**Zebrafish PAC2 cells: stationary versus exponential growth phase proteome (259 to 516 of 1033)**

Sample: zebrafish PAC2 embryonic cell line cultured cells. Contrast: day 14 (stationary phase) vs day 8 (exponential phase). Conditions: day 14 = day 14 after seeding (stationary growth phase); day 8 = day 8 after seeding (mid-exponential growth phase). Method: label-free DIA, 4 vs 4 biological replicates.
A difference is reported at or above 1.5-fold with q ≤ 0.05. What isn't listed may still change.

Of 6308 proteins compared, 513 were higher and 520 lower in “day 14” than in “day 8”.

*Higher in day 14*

| Gene | Accession | Protein | Factor | Consistent replicates |
| --- | --- | --- | --- | --- |
| cisd1 | Q6PGY7 | CDGSH iron sulfur domain 1 | 2.2× | 4/4 |
| fmnl3 | Q6NXC0 | Formin-like protein 3 | 2.2× | 4/4 |
| s100v2 | A3KNW4 | S100 calcium binding protein V2 | 2.2× | 4/4 |
| htra1a | Q6GMI0 | Serine protease HTRA1A | 2.2× | 4/4 |
| eif3hb | Q5PR67 | Eukaryotic translation initiation factor 3 subunit H-B | 2.2× | 4/4 |
| postnb | Q75U66 | Periostin | 2.2× | 4/4 |
| LOC100002591 | A0A8M6YU70 | GTPase IMAP family member 9 | 2.2× | 4/4 |
| npr2 | A0A8M3B2U7 | Guanylate cyclase | 2.2× | 4/4 |
| dhrs11b.1 | F1R5X7 | Dehydrogenase/reductase SDR family member 11 | 2.2× | 4/4 |
| gstp1.2 | Q9DDU5 | Glutathione S-transferase | 2.2× | 4/4 |
| asmt2 | A3KNM1 | Acetylserotonin O-methyltransferase | 2.1× | 4/4 |
| A0A8M9P6B2 | A0A8M9P6B2 |  | 2.1× | 4/4 |
| mpc1 | F1Q6Z3 | Mitochondrial pyruvate carrier | 2.1× | 4/4 |
| serpina10a | A4IG87 | Serpin peptidase inhibitor, clade A (Alpha-1 antiproteinase, antitrypsin), member 10a precursor | 2.1× | 4/4 |
| pdgfra | Q9DE49 | Platelet-derived growth factor receptor alpha | 2.1× | 4/4 |
| plbd1a | B3DJ80 | Phospholipase B-like | 2.1× | 4/4 |
| gulp1 | Q32PV0 | PTB domain-containing engulfment adapter protein 1 | 2.1× | 4/4 |
| adck2 | A0A8M9PXA8 | AarF domain-containing kinase 2 | 2.1× | 4/4 |
| lxn | A0A8M2BGX5 | Latexin isoform X5 | 2.1× | 4/4 |
| glulb | Q7ZVF2 | Glutamine synthetase | 2.1× | 4/4 |
| egfra | Q7SZF7 | Receptor protein-tyrosine kinase | 2.1× | 4/4 |
| si:dkey-88p24.11 | A0A8M9Q9A8 | Distal membrane-arm assembly complex protein 1 | 2.1× | 4/4 |
| gxylt2 | A4QN62 | UDP-D-xylose:beta-D-glucoside alpha-1,3-D-xylosyltransferase | 2.1× | 4/4 |
| gpx4b | A0A8M1N743 | Glutathione peroxidase | 2.1× | 4/4 |
| txndc17 | Q6DBT3 | Thioredoxin domain-containing protein 17 | 2.1× | 4/4 |
| ehbp1 | A0A8M1QH99 | EH domain-binding protein 1 isoform X2 | 2.1× | 4/4 |
| jun | Q6NZT5 | Transcription factor Jun | 2.1× | 4/4 |
| glmp | Q66HW4 | Glycosylated lysosomal membrane protein | 2.1× | 4/4 |
| b3glcta | A0A068F9P7 | Beta-3-glucosyltransferase a | 2.1× | 4/4 |
| cryabb | A0A8M9Q8E3 | Alpha-crystallin B chain | 2.1× | 4/4 |
| angpt1 | Q90Z19 | Angiopoietin-1 | 2.1× | 4/4 |
| ndufab1b | F1QCE9 | Acyl carrier protein | 2.1× | 4/4 |
| plpp3 | A0A8M1RMU0 | Phospholipid phosphatase 3 | 2.1× | 4/4 |
| hspb1 | A4VAK4 | Heat shock protein beta-1 | 2.1× | 4/4 |
| arsa | A0A8M1N4V1 | Arylsulfatase A | 2× | 4/4 |
| ctsc | Q6P2V1 | Dipeptidyl peptidase 1 | 2× | 4/4 |
| creg2 | Q5U391 | Cellular repressor of E1A-stimulated genes 2 | 2× | 4/4 |
| hspa12b | Q0R4G9 | HSPA12B | 2× | 4/4 |
| zgc:153675 | A0A8M2BFL5 | Uncharacterized protein isoform X1 | 2× | 4/4 |
| abat | I3IRW7 | 4-aminobutyrate aminotransferase, mitochondrial | 2× | 4/4 |
| aldh9a1a | Q7ZVB2 | 4-trimethylaminobutyraldehyde dehydrogenase A | 2× | 4/4 |
| tlr3 | Q32PW5 | Toll-like receptor 3 | 2× | 4/4 |
| ppdpfb | Q6PBI2 | Pancreatic progenitor cell differentiation and proliferation factor B | 2× | 4/4 |
| limd2 | A0A8M3AQP1 | LIM domain-containing protein 2 isoform X1 | 2× | 4/4 |
| rhogd | Q6PE28 | Rho-related GTP-binding protein RhoG | 2× | 4/4 |
| stag1a | F1QNA7 | Cohesin subunit SA | 2× | 4/4 |
| A0A8M9PT57 | A0A8M9PT57 |  | 2× | 4/4 |
| zgc:165583 | A5PLE9 | GTPase IMAP family member 8 | 2× | 4/4 |
| stag2a | A0A8M1NE13 | Cohesin subunit SA | 2× | 4/4 |
| A0A8M9PU63 | A0A8M9PU63 |  | 2× | 4/4 |
| A0A8M9PW23 | A0A8M9PW23 |  | 2× | 4/4 |
| p4ha1a | A0A0R4IQ20 | Prolyl 4-hydroxylase subunit alpha-1 | 2× | 4/4 |
| A0A8M9QL68 | A0A8M9QL68 |  | 2× | 4/4 |
| tep1 | A0A8M3AXG0 | Telomerase protein component 1 | 2× | 4/4 |
| tns2a | A0A8M2B8V3 | Tensin-2 isoform X3 | 2× | 4/4 |
| atp5mj | B3DFK4 | 6.8 kDa mitochondrial proteolipid-like | 2× | 4/4 |
| asap2b | A1L1T9 | Arf-GAP with SH3 domain, ANK repeat and PH domain-containing protein 2b | 2× | 4/4 |
| sts | F1QB82 | Steroid sulfatase (microsomal), isozyme S | 2× | 4/4 |
| dnase2 | B0JZP5 | Deoxyribonuclease-2-alpha | 1.9× | 4/4 |
| pde4d | A0A8M3B1W5 | Phosphodiesterase | 1.9× | 4/4 |
| wfdc2 | E7F3G3 | Perlwapin isoform X1 | 1.9× | 4/4 |
| im:7138535 | F1QHG6 | Im:7138535 | 1.9× | 4/4 |
| nrp2b | Q6T867 | Neuropilin | 1.9× | 4/4 |
| h6pd | E7FGT2 | GDH/6PGL endoplasmic bifunctional protein | 1.9× | 4/4 |
| tmem38b | Q7ZVP8 | Trimeric intracellular cation channel type B | 1.9× | 4/4 |
| ascl1b | E7F965 | Achaete-scute homolog 1b | 1.9× | 4/4 |
| lamtor3 | B8JJN5 | Ragulator complex protein LAMTOR3 | 1.9× | 4/4 |
| crtap | Q6NWL3 | Cartilage associated protein | 1.9× | 4/4 |
| ada2a | P58781 | Adenosine deaminase 2-A | 1.9× | 4/4 |
| ch25hl3 | F1QE73 | Cholesterol 25-hydroxylase | 1.9× | 4/4 |
| sncga | Q568R9 | Gamma1b-synuclein | 1.9× | 4/4 |
| pfdn4 | F1R0Z8 | Prefoldin subunit 4 | 1.9× | 4/4 |
| icn | Q6XG62 | Protein S100 | 1.9× | 4/4 |
| cdh2 | Q90275 | Cadherin-2 | 1.9× | 4/4 |
| tanc1a | A0A8M1QUT1 | Protein TANC1 isoform X2 | 1.9× | 4/4 |
| mmaa | A7MBT8 | Methylmalonic aciduria type A protein, mitochondrial | 1.9× | 4/4 |
| pdpr | E7FC79 | Pyruvate dehydrogenase phosphatase regulatory subunit, mitochondrial | 1.9× | 4/4 |
| A0A8N7UR03 | A0A8N7UR03 |  | 1.9× | 4/4 |
| slc6a6b | Q2VRP7 | Transporter | 1.9× | 4/4 |
| fam151b | A2BGP9 | Family with sequence similarity 151 member B | 1.9× | 4/4 |
| trim107 | F1R358 | E3 ubiquitin-protein ligase TRIM21 | 1.9× | 4/4 |
| pon2 | Q6NXA5 | Paraoxonase | 1.9× | 4/4 |
| ptgr2 | A0A8M1P4D1 | Prostaglandin reductase 2 | 1.9× | 4/4 |
| chd5 | A0A8M1RSV6 | Chromodomain-helicase-DNA-binding protein 5 isoform X9 | 1.9× | 4/4 |
| fbxo2 | B0BLX4 | F-box only protein 2 | 1.9× | 4/4 |
| ston1 | F1R8F7 | General transcription factor IIA, 1-like | 1.9× | 4/4 |
| si:ch211-191d15.2 | Q6DC82 | Iron-sulfur cluster assembly enzyme ISCU | 1.9× | 4/4 |
| uba7 | E7EYF3 | E1 ubiquitin-activating enzyme | 1.9× | 4/4 |
| hdhd2 | A0A8M6Z1A7 | Haloacid dehalogenase-like hydrolase domain-containing protein 2 | 1.9× | 4/4 |
| dse | Q5RGL8 | Dermatan sulfate epimerase | 1.9× | 4/4 |
| A0A8M6YW17 | A0A8M6YW17 |  | 1.9× | 4/4 |
| plbd2 | A2RV19 | Phospholipase B-like | 1.9× | 4/4 |
| sephs3 | Q66I14 | Selenide, water dikinase 3 | 1.9× | 4/4 |
| man2b1 | A0A8M2BH83 | Alpha-mannosidase | 1.9× | 4/4 |
| si:ch211-31o18.2 | Q1LYQ0 | Novel protein | 1.9× | 4/4 |
| ctsba | Q6PH75 | Cathepsin B | 1.9× | 4/4 |
| plod2 | A4U7F9 | procollagen-lysine 5-dioxygenase | 1.9× | 4/4 |
| mov10b.2 | Q1LXK5 | Putative helicase mov-10-B.2 | 1.9× | 4/4 |
| lrrc57 | Q6DHL5 | Leucine-rich repeat-containing protein 57 | 1.9× | 4/4 |
| fah | A0A8M9PNK3 | Fumarylacetoacetase | 1.9× | 4/4 |
| prr12a | A0A0R4IRJ4 | Proline-rich 12a | 1.9× | 4/4 |
| LOC561325 | A0A0G2KNS1 | Thiosulfate sulfurtransferase/rhodanese-like domain-containing protein 1 | 1.8× | 4/4 |
| pitpnm3 | E7F006 | Membrane-associated phosphatidylinositol transfer protein 3 | 1.8× | 4/4 |
| sestd1 | Q7SX85 | SEC14 domain and spectrin repeat-containing protein 1 | 1.8× | 4/4 |
| pkz | Q5NE14 | Protein kinase-containing Z-DNA-binding domains | 1.8× | 4/4 |
| fuca2 | Q68EI7 | Alpha-L-fucosidase | 1.8× | 4/4 |
| si:ch211-245h14.1 | A0A8M6YUT9 | Uncharacterized protein isoform X1 | 1.8× | 4/4 |
| grhpra | Q504F9 | Glyoxylate reductase/hydroxypyruvate reductase | 1.8× | 4/4 |
| A0A8M3AX02 | A0A8M3AX02 |  | 1.8× | 4/4 |
| paip1 | Q6DBW2 | Polyadenylate-binding protein-interacting protein 1 | 1.8× | 4/4 |
| nectin1b | B0JYH6 | Nectin 1b | 1.8× | 4/4 |
| coq7 | A2RV27 | 5-demethoxyubiquinone hydroxylase, mitochondrial | 1.8× | 4/4 |
| naga | A0A0R4IJL2 | Alpha-galactosidase | 1.8× | 4/4 |
| znf687b | F6NSX9 | Zinc finger protein 687b | 1.8× | 4/4 |
| edil3a | A0A0R4IMA9 | EGF-like repeat and discoidin I-like domain-containing protein 3 isoform X1 | 1.8× | 4/4 |
| p3h1 | A0A0R4I9E8 | procollagen-proline 3-dioxygenase | 1.8× | 4/4 |
| si:ch211-122f10.4 | F1QYP6 | Carboxypeptidase | 1.8× | 4/4 |
| bcas3 | A0A8M2B3U5 | BCAS3 microtubule associated cell migration factor | 1.8× | 4/4 |
| LOC110438850 | A0A8M9Q393 | Poly [ADP-ribose] polymerase | 1.8× | 4/4 |
| aldh2.1 | Q7SXU3 | aldehyde dehydrogenase (NAD(+)) | 1.8× | 4/4 |
| comtb | A4IG53 | Catechol O-methyltransferase B | 1.8× | 4/4 |
| ssuh2.2 | Q1RLR7 | Ssu-2 homolog, tandem duplicate 2 | 1.8× | 4/4 |
| erlin2 | A3QK16 | Erlin-2 | 1.8× | 4/4 |
| irf3 | B7SEE0 | Interferon regulatory factor 3 | 1.8× | 4/4 |
| ENSBTAP00000026534 | ENSBTAP00000026534 |  | 1.8× | 4/4 |
| A0A8M9QD95 | A0A8M9QD95 |  | 1.8× | 4/4 |
| aldh5a1 | A0A0R4IIB7 | Succinate-semialdehyde dehydrogenase | 1.8× | 4/4 |
| cygb1 | Q8UUR3 | Cytoglobin-1 | 1.8× | 4/4 |
| serpinb14 | E7EXC4 | Serpin B6 | 1.8× | 4/4 |

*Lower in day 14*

| Gene or accession | Protein id | Protein | Factor | Consistent replicates |
| --- | --- | --- | --- | --- |
| smc2 | B8A5K9 | Structural maintenance of chromosomes protein | 2.4× | 4/4 |
| uhrf1 | E7EZF3 | E3 ubiquitin-protein ligase UHRF1 | 2.4× | 4/4 |
| slc43a1a | F2Z4V7 | Solute carrier family 43 member 1a | 2.4× | 4/4 |
| srrm2 | A0A8M9PZ27 | Serine/arginine repetitive matrix protein 2 isoform X1 | 2.4× | 4/4 |
| sdhaf4 | Q6ZM41 | Succinate dehydrogenase assembly factor 4, mitochondrial | 2.4× | 4/4 |
| adkb | Q7ZTT5 | Adenosine kinase | 2.4× | 4/4 |
| hpse2 | A0A8M3B5H5 | Inactive heparanase-2 isoform X1 | 2.3× | 4/4 |
| ncaph | A1L231 | Condensin complex subunit 2 | 2.3× | 4/4 |
| nufip1 | A8KB24 | Nuclear fragile X mental retardation-interacting protein 1 | 2.3× | 4/4 |
| itpk1b | X1WEB0 | Inositol-tetrakisphosphate 1-kinase | 2.3× | 4/4 |
| lig1 | B0S533 | DNA ligase | 2.3× | 4/4 |
| wdhd1 | A0A0R4J7S6 | WD repeat and HMG-box DNA-binding protein 1 | 2.3× | 4/4 |
| slc7a1b | A0A8M6Z2B2 | High affinity cationic amino acid transporter 1b | 2.3× | 4/4 |
| snrpf | Q6DRC1 | Small nuclear ribonucleoprotein F | 2.3× | 4/4 |
| hpf1 | Q7SXS8 | Histone PARylation factor 1 | 2.3× | 4/4 |
| A0A8M9QFP9 | A0A8M9QFP9 |  | 2.3× | 3/3 |
| cdk1 | Q7T3L7 | Cyclin-dependent kinase 1 | 2.3× | 4/4 |
| gtf2h2 | Q7ZVV4 | General transcription factor IIH subunit | 2.3× | 3/3 |
| msh2 | Q803R6 | DNA mismatch repair protein | 2.2× | 4/4 |
| abi1b | Q08C61 | Zgc:153534 | 2.2× | 4/4 |
| slbp | A0A8M1P3D7 | Histone RNA hairpin-binding protein isoform 1 | 2.2× | 4/4 |
| prxl2b | Q6NV24 | Prostamide/prostaglandin F synthase | 2.2× | 4/4 |
| cdkal1 | Q6PG34 | Threonylcarbamoyladenosine tRNA methylthiotransferase | 2.2× | 4/4 |
| ncapd2 | A0A8M1NUS6 | Condensin complex subunit 1 | 2.2× | 4/4 |
| wdr89 | B8A4L8 | WD repeat-containing protein 89 | 2.2× | 2/2 |
| gemin5 | A0A8M3AX38 | Gem-associated protein 5 isoform X2 | 2.2× | 4/4 |
| serpine1 | A8WGQ0 | Plasminogen activator inhibitor 1 | 2.2× | 4/4 |
| orc2 | Q08BP8 | Origin recognition complex subunit 2 | 2.2× | 4/4 |
| ENSBTAP00000000673 | ENSBTAP00000000673 |  | 2.2× | 4/4 |
| ENSBTAP00000009406 | ENSBTAP00000009406 |  | 2.2× | 4/4 |
| A0A8M9PCW9 | A0A8M9PCW9 |  | 2.2× | 4/4 |
| sun2 | E7F184 | SUN domain-containing protein 2 | 2.2× | 4/4 |
| pola1 | E7FB68 | DNA polymerase | 2.2× | 4/4 |
| cd151 | A0A8M2BLG9 | Tetraspanin | 2.2× | 4/4 |
| eif4g2b | A0A8M1N4J3 | Eukaryotic translation initiation factor 4 gamma 2 | 2.2× | 4/4 |
| pcna | Q9PTP1 | Proliferating cell nuclear antigen | 2.2× | 4/4 |
| them6 | B0JZP3 | Protein THEM6 | 2.2× | 4/4 |
| smc4 | E7FGC2 | Structural maintenance of chromosomes protein | 2.2× | 4/4 |
| oat | F8W5L3 | Ornithine aminotransferase | 2.2× | 4/4 |
| cdh1 | Q90Z37 | Cadherin-1 | 2.2× | 4/4 |
| b3gnt7 | Q8UWM4 | Hexosyltransferase | 2.2× | 4/4 |
| eif1axa | Q5XJR0 | Eukaryotic translation initiation factor 4C | 2.2× | 4/4 |
| kif2c | A9JRA8 | Kinesin-like protein | 2.2× | 4/4 |
| uckl1b | F1QWG3 | Uridine-cytidine kinase | 2.2× | 4/4 |
| A0A8M9PIJ0 | A0A8M9PIJ0 |  | 2.2× | 4/4 |
| A0A8M6YVB2 | A0A8M6YVB2 |  | 2.2× | 4/4 |
| slc4a7 | A0A8M9PK92 | Anion exchange protein | 2.2× | 4/4 |
| wls | F2Z4U3 | Protein wntless homolog | 2.1× | 4/4 |
| dhx30 | A0A8M2BIG4 | ATP-dependent RNA helicase DHX30 | 2.1× | 4/4 |
| ntmt1 | Q6NWX7 | N-terminal Xaa-Pro-Lys N-methyltransferase 1 | 2.1× | 4/4 |
| ube2z | Q6DG60 | Ubiquitin-conjugating enzyme E2 Z | 2.1× | 4/4 |
| ncapg | F1QJY8 | Condensin complex subunit 3 | 2.1× | 4/4 |
| idi1 | F1QVG2 | isopentenyl-diphosphate Delta-isomerase | 2.1× | 4/4 |
| iqgap3 | A0A0F7EVQ6 | IQGAP3 protein | 2.1× | 4/4 |
| tgfb1b | E9QHW0 | Transforming growth factor beta | 2.1× | 4/4 |
| ube2c | Q3B745 | Ubiquitin-conjugating enzyme E2 C | 2.1× | 4/4 |
| rbl1 | B3DI38 | Retinoblastoma-like protein 1 | 2.1× | 4/4 |
| rrm1 | F1R2K9 | Ribonucleoside-diphosphate reductase | 2.1× | 4/4 |
| ddx21 | A0A2R9YJN8 | RNA helicase | 2.1× | 4/4 |
| si:dkey-34d22.1 | A0A0R4IZU6 | Discoidin, CUB and LCCL domain-containing protein 1 | 2.1× | 4/4 |
| kif23 | A0A286Y967 | Kinesin-like protein | 2.1× | 4/4 |
| ltv1 | A0A8M9PP26 | Protein LTV1 homolog | 2.1× | 4/4 |
| baz1b | A2BIL7 | Tyrosine-protein kinase BAZ1B | 2.1× | 4/4 |
| hspa4l | X1WBR5 | Heat shock 70 kDa protein 4L | 2.1× | 4/4 |
| A0A8M3AVC6 | A0A8M3AVC6 |  | 2.1× | 4/4 |
| hmga1a | E9QD31 | High mobility group protein HMG-I/HMG-Y | 2.1× | 4/4 |
| prmt7 | A2AV36 | Protein arginine N-methyltransferase 7 | 2.1× | 4/4 |
| slc6a16b | A4QP62 | Transporter | 2.1× | 3/3 |
| dnajc21 | Q6PGY5 | DnaJ homolog subfamily C member 21 | 2× | 4/4 |
| orc4 | F1QRE0 | Origin recognition complex subunit 4 | 2× | 4/4 |
| chtf18 | F1QF60 | Chromosome transmission fidelity protein 18 homolog | 2× | 4/4 |
| numbl | A0A0R4IDU4 | Numb-like protein | 2× | 4/4 |
| gspt1 | Q68EH0 | Eukaryotic peptide chain release factor GTP-binding subunit ERF3A | 2× | 4/4 |
| racgap1 | A0A0R4IZK0 | Rac GTPase-activating protein 1 | 2× | 4/4 |
| polr3h | Q6DGK6 | DNA-directed RNA polymerase subunit | 2× | 4/4 |
| ankrd52 | Q502K3 | Serine/threonine-protein phosphatase 6 regulatory ankyrin repeat subunit C | 2× | 4/4 |
| samhd1 | A0A8M3AMJ3 | Deoxynucleoside triphosphate triphosphohydrolase SAMHD1 | 2× | 4/4 |
| ubac2 | A1L247 | Zgc:158645 | 2× | 4/4 |
| mthfr | B0V153 | Methylenetetrahydrofolate reductase (NADPH) | 2× | 4/4 |
| dhps | Q6NYK1 | Deoxyhypusine synthase | 2× | 4/4 |
| pno1 | Q6VEU3 | RNA-binding protein PNO1 | 2× | 4/4 |
| prim1 | Q7ZUR8 | DNA primase | 2× | 4/4 |
| A0A8M6YTY8 | A0A8M6YTY8 |  | 2× | 4/4 |
| hmgcs1 | A0A0R4IQG1 | Hydroxymethylglutaryl-CoA synthase | 2× | 4/4 |
| uprt | Q6NYU7 | Uracil phosphoribosyltransferase homolog | 2× | 4/4 |
| noa1 | A9JRX9 | Nitric oxide-associated 1 | 2× | 4/4 |
| abcf2a | F1QZ64 | ATP-binding cassette sub-family F member 2 | 2× | 4/4 |
| tma16 | A7MCB7 | Translation machinery-associated protein 16 | 2× | 4/4 |
| A0A8M2BDM8 | A0A8M2BDM8 |  | 2× | 4/4 |
| pes | P79741 | Pescadillo | 2× | 4/4 |
| A0A8M2B4H6 | A0A8M2B4H6 |  | 2× | 4/4 |
| srpk1b | A1L2D3 | non-specific serine/threonine protein kinase | 2× | 4/4 |
| prim2 | Q6TGV8 | DNA primase large subunit | 2× | 4/4 |
| tsr1 | A0A0R4IKX4 | Pre-rRNA-processing protein TSR1 homolog | 2× | 4/4 |
| f8 | A0A8M3BEX0 | Coagulation factor VIII | 2× | 4/4 |
| dscc1 | Q66I84 | Sister chromatid cohesion protein DCC1 | 2× | 4/4 |
| nle1 | F1QDT3 | Notchless protein homolog 1 | 2× | 4/4 |
| ENSBTAP00000022763 | ENSBTAP00000022763 |  | 2× | 4/4 |
| oxnad1 | A3KP77 | Oxidoreductase NAD-binding domain-containing protein 1 | 2× | 4/4 |
| A0A8M3BAJ1 | A0A8M3BAJ1 |  | 1.9× | 4/4 |
| aamp | Q6NW65 | Angio-associated migratory cell protein | 1.9× | 4/4 |
| nasp | F1QNE0 | Nuclear autoantigenic sperm protein | 1.9× | 4/4 |
| Q66ID3 | Q66ID3 |  | 1.9× | 4/4 |
| fen1 | Q6TNU4 | Flap endonuclease 1 | 1.9× | 4/4 |
| arhgef15b | A0A8M3BE83 | Rho guanine nucleotide exchange factor 5 isoform X1 | 1.9× | 4/4 |
| arhgap31 | A0A8M3BA15 | Rho GTPase-activating protein 31 isoform X2 | 1.9× | 4/4 |
| pcyt2 | Q5XJC6 | ethanolamine-phosphate cytidylyltransferase | 1.9× | 4/4 |
| zmp:0000000624 | A0A8M9PGL4 | Protein cholesin isoform X1 | 1.9× | 4/4 |
| samd4a | A0A8M3AU41 | Protein Smaug homolog 1 | 1.9× | 4/4 |
| zgc:55781 | Q803H0 | UPF0415 protein C7orf25 homolog | 1.9× | 4/4 |
| igflr1 | E7EXT5 | IGF-like family receptor 1 | 1.9× | 4/4 |
| pof1b | A0A2R8PYS8 | POF1B actin binding protein | 1.9× | 4/4 |
| pctp | B3DIL4 | Phosphatidylcholine transfer protein | 1.9× | 4/4 |
| cdk2 | Q7ZWB1 | cyclin-dependent kinase | 1.9× | 4/4 |
| ccn2a | Q5RI33 | CCN family member 2 | 1.9× | 4/4 |
| papss1 | B3DJF3 | 3'-phosphoadenosine 5'-phosphosulfate synthase 1 | 1.9× | 4/4 |
| hk2 | Q7ZVL7 | Hexokinase-2 | 1.9× | 4/4 |
| prkg1a | A0A8M2B3F1 | cGMP-dependent protein kinase | 1.9× | 4/4 |
| slc4a11 | A0A8M1NRH1 | Solute carrier family 4 member 11 | 1.9× | 4/4 |
| cdan1 | A0A8N7UT82 | Codanin-1 | 1.9× | 4/4 |
| plxna4 | Q6BEA0 | Plexin-A4 | 1.9× | 4/4 |
| wu:fc41f10 | F1QJU0 | Wu:fc21g02 | 1.9× | 4/4 |
| otc | E9QHD9 | ornithine carbamoyltransferase | 1.9× | 4/4 |
| zwilch | A5WWB6 | Protein zwilch homolog | 1.9× | 4/4 |
| cdk6 | I3IT74 | cyclin-dependent kinase | 1.9× | 4/4 |
| crybg1a | F1QAH5 | Crystallin beta-gamma domain-containing 1a | 1.9× | 4/4 |
| mcmbp | Q803A6 | Mini-chromosome maintenance complex-binding protein | 1.9× | 4/4 |
| gnl3l | Q7SZX9 | FLJ10613-like | 1.9× | 4/4 |
| si:dkey-26g8.4 | A7MCM3 | Cathepsin L1-like isoform X1 | 1.9× | 4/4 |